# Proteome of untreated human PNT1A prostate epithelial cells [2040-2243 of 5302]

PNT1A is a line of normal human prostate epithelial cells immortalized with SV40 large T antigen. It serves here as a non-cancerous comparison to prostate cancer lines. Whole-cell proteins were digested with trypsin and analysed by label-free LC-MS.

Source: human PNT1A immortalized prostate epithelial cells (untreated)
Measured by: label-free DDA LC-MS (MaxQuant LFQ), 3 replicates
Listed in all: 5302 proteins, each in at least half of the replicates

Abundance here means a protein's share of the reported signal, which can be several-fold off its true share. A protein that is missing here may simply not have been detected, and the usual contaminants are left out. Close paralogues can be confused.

ASPSCR1 [Q9BZE9]: 47 ppm; YTHDF3 [Q7Z739]: 47 ppm; GINS3 [Q9BRX5]: 47 ppm; CSK [P41240]: 47 ppm; PAF1 [Q8N7H5]: 47 ppm; CARM1 [Q86X55]: 47 ppm; USP11 [P51784]: 47 ppm; UTP18 [Q9Y5J1]: 47 ppm; WDR18 [Q9BV38]: 47 ppm; RDH11 [Q8TC12]: 47 ppm; NFS1 [Q9Y697]: 47 ppm; RHEB [Q15382]: 47 ppm; FIS1 [Q9Y3D6]: 47 ppm; FHL2 [Q14192]: 47 ppm; DUSP3 [P51452]: 47 ppm; GHITM [Q9H3K2]: 46 ppm; PDP1 [Q9P0J1]: 46 ppm.
DDAH2 [O95865]: 46 ppm; COMT [P21964]: 46 ppm; RIC8A [Q9NPQ8]: 46 ppm; NELFA [Q9H3P2]: 46 ppm; GAR1 [Q9NY12]: 46 ppm; CSTF1 [Q05048]: 46 ppm; S100A16 [Q96FQ6]: 46 ppm; MTOR [P42345]: 46 ppm; RBM17 [Q96I25]: 46 ppm; CBFB [Q13951]: 46 ppm; CRYBG1 [Q9Y4K1]: 46 ppm; AASDHPPT [Q9NRN7]: 46 ppm; UBR5 [O95071]: 46 ppm; ECT2 [Q9H8V3]: 46 ppm; VAMP8 [Q9BV40]: 46 ppm; VRK1 [Q99986]: 46 ppm; AIMP2 [Q13155]: 46 ppm.
TPP1 [O14773]: 46 ppm; PPIL4 [Q8WUA2]: 46 ppm; MRPL16 [Q9NX20]: 46 ppm; MSI2 [Q96DH6]: 46 ppm; MAPK14 [Q16539]: 46 ppm; RHOT2 [Q8IXI1]: 46 ppm; RUFY1 [Q96T51]: 46 ppm; THOC2 [Q8NI27]: 45 ppm; MED15 [Q96RN5]: 45 ppm; VPS4A [Q9UN37]: 45 ppm; PLCG1 [P19174]: 45 ppm; HNRNPLL [Q8WVV9]: 45 ppm; LSM3 [P62310]: 45 ppm; LRPAP1 [P30533]: 45 ppm; UBXN4 [Q92575]: 45 ppm; SRM [P19623]: 45 ppm; TCEAL4 [Q96EI5]: 45 ppm.
RAB5B [P61020]: 45 ppm; SLC12A2 [P55011]: 45 ppm; NDUFA4 [O00483]: 45 ppm; MAP1LC3B/MAP1LC3B2 [Q9GZQ8]: 45 ppm; MED23 [Q9ULK4]: 45 ppm; M6PR [P20645]: 45 ppm; MRPS35 [P82673]: 45 ppm; CRABP1 [P29762]: 45 ppm; CASP1 [P29466]: 45 ppm; MCMBP [Q9BTE3]: 45 ppm; SLBP [Q14493]: 45 ppm; TBL2 [Q9Y4P3]: 45 ppm; ACOT1 [Q86TX2]: 45 ppm; CFL2 [Q9Y281]: 45 ppm; ADSS2 [P30520]: 45 ppm; SNX9 [Q9Y5X1]: 45 ppm; CSTF2T [Q9H0L4]: 44 ppm.
DNAJA3 [Q96EY1]: 44 ppm; PPIF [P30405]: 44 ppm; UBE2O [Q9C0C9]: 44 ppm; DHX16 [O60231]: 44 ppm; EXOC2 [Q96KP1]: 44 ppm; MPHOSPH10 [O00566]: 44 ppm; DRAP1 [Q14919]: 44 ppm; VCPIP1 [Q96JH7]: 44 ppm; RPA2 [P15927]: 44 ppm; PRIM2 [P49643]: 44 ppm; GET4 [Q7L5D6]: 44 ppm; GRSF1 [Q12849]: 44 ppm; FAHD1 [Q6P587]: 44 ppm; EPPK1 [P58107]: 44 ppm; NDUFV2 [P19404]: 44 ppm; DIP2B [Q9P265]: 44 ppm; DENR [O43583]: 44 ppm.
SEPHS1 [P49903]: 44 ppm; MTX2 [O75431]: 44 ppm; CHAMP1 [Q96JM3]: 44 ppm; ODR4 [Q5SWX8]: 44 ppm; BIN1 [O00499]: 44 ppm; TCF20 [Q9UGU0]: 44 ppm; SMARCD2 [Q92925]: 44 ppm; HARS2 [P49590]: 44 ppm; PPAT [Q06203]: 44 ppm; RTCA [O00442]: 44 ppm; WRNIP1 [Q96S55]: 44 ppm; EIF2B3 [Q9NR50]: 44 ppm; CAB39 [Q9Y376]: 44 ppm; CCNK [O75909]: 44 ppm; PEX19/DCAF8 [P40855]: 44 ppm; THOP1 [P52888]: 44 ppm; PAK4 [O96013]: 43 ppm.
ABCC1 [P33527]: 43 ppm; AS3MT [Q9HBK9]: 43 ppm; EMG1 [Q92979]: 43 ppm; PGP [A6NDG6]: 43 ppm; SMARCA1 [P28370]: 43 ppm; CBR3 [O75828]: 43 ppm; MTAP [Q13126]: 43 ppm; DNAJC3 [Q13217]: 43 ppm; PDGFRB [P09619]: 43 ppm; ARMC8 [Q8IUR7]: 43 ppm; QDPR [P09417]: 43 ppm; RING1 [Q06587]: 43 ppm; PURB [Q96QR8]: 43 ppm; GLB1 [P16278]: 43 ppm; NUB1 [Q9Y5A7]: 43 ppm; KIF1C [O43896]: 43 ppm; RABL6 [Q3YEC7]: 43 ppm.
POLD2 [P49005]: 43 ppm; IKBIP [Q70UQ0]: 43 ppm; CIZ1 [Q9ULV3]: 43 ppm; LSM14B [Q9BX40]: 43 ppm; SEH1L [Q96EE3]: 43 ppm; TRMT61A [Q96FX7]: 43 ppm; MAPK3 [P27361]: 43 ppm; DIS3L2 [Q8IYB7]: 43 ppm; STRN [O43815]: 43 ppm; GUSB [P08236]: 43 ppm; SRPK1 [Q96SB4]: 42 ppm; LIMCH1 [Q9UPQ0]: 42 ppm; SRRM1 [Q8IYB3]: 42 ppm; DERA [Q9Y315]: 42 ppm; MECP2 [P51608]: 42 ppm; NDUFA12 [Q9UI09]: 42 ppm; RACGAP1 [Q9H0H5]: 42 ppm.
TOR1A [O14656]: 42 ppm; MACROH2A2 [Q9P0M6]: 42 ppm; C4B/C4A [P0C0L5]: 42 ppm; NAE1 [Q13564]: 42 ppm; EXOC7 [Q9UPT5]: 42 ppm; COASY [Q13057]: 42 ppm; HLTF [Q14527]: 42 ppm; CPSF3 [Q9UKF6]: 42 ppm; FHL1 [Q13642]: 42 ppm; WDR77 [Q9BQA1]: 42 ppm; NDUFB5 [O43674]: 42 ppm; PTGES3 [Q15185]: 42 ppm; PPFIBP1 [Q86W92]: 42 ppm; GSTZ1 [O43708]: 41 ppm; RAB13 [P51153]: 41 ppm; GALK1 [P51570]: 41 ppm; EPS15 [P42566]: 41 ppm.
RBBP6 [Q7Z6E9]: 41 ppm; OTUD4 [Q01804]: 41 ppm; IFIT1 [P09914]: 41 ppm; COG6 [Q9Y2V7]: 41 ppm; PNPO [Q9NVS9]: 41 ppm; PIP4K2C [Q8TBX8]: 41 ppm; EIF1AX [P47813]: 41 ppm; ALCAM [Q13740]: 41 ppm; MRPL24 [Q96A35]: 41 ppm; DCK [P27707]: 41 ppm; ANAPC7 [Q9UJX3]: 41 ppm; PALM2AKAP2 [Q9Y2D5]: 41 ppm; ATP6AP1 [Q15904]: 41 ppm; TUBGCP2 [Q9BSJ2]: 41 ppm; BOD1L1 [Q8NFC6]: 41 ppm; CHMP3 [Q9Y3E7]: 41 ppm; PIN4 [Q9Y237]: 41 ppm.
PARN [O95453]: 41 ppm; PPOX [P50336]: 41 ppm; MRPS26 [Q9BYN8]: 41 ppm; ABRACL [Q9P1F3]: 41 ppm; OXSR1 [O95747]: 41 ppm; TRMT1 [Q9NXH9]: 41 ppm; DIDO1 [Q9BTC0]: 41 ppm; NOL6 [Q9H6R4]: 41 ppm; UTP15 [Q8TED0]: 41 ppm; AGO2 [Q9UKV8]: 41 ppm; CDK5RAP3 [Q96JB5]: 41 ppm; DR1 [Q01658]: 41 ppm; RPS27L [Q71UM5]: 41 ppm; TMTC3 [Q6ZXV5]: 41 ppm; CDK5 [Q00535]: 41 ppm; RIF1 [Q5UIP0]: 41 ppm; UTP14A [Q9BVJ6]: 41 ppm.
LANCL1 [O43813]: 41 ppm; TBRG4 [Q969Z0]: 41 ppm; GNL3 [Q9BVP2]: 41 ppm; MRRF [Q96E11]: 41 ppm; GABARAPL2 [P60520]: 41 ppm; NELFCD [Q8IXH7]: 40 ppm; WDR70 [Q9NW82]: 40 ppm; MRPL17 [Q9NRX2]: 40 ppm; NENF [Q9UMX5]: 40 ppm; RMDN3 [Q96TC7]: 40 ppm; PUM1 [Q14671]: 40 ppm; RELA [Q04206]: 40 ppm; NFKB1 [P19838]: 40 ppm; FLYWCH2 [Q96CP2]: 40 ppm; PTK2 [Q05397]: 40 ppm; AGL [P35573]: 40 ppm; FAM91A1 [Q658Y4]: 40 ppm.